Title: Spore protein (CD630_00070) in Clostridioides difficile

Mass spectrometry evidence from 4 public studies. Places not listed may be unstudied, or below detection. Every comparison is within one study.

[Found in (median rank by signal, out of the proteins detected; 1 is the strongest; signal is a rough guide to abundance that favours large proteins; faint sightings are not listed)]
* cultured cells: #710 of 1600 (3 studies, 470 to 800)
* cultured cells (Clostridioides difficile with Agathobacter rectalis): #1000 of 1700 (1 study)

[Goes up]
* spores vs vegetative cells — spores of Clostridioides difficile 630 vs vegetative cells of Clostridioides difficile 630 grown in culture — 1.7x (n=3)

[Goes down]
* co-culture with Agathobacter rectalis vs mono-culture — Clostridioides difficile 630 grown anaerobically in mGAM medium — 1.5x (n=4)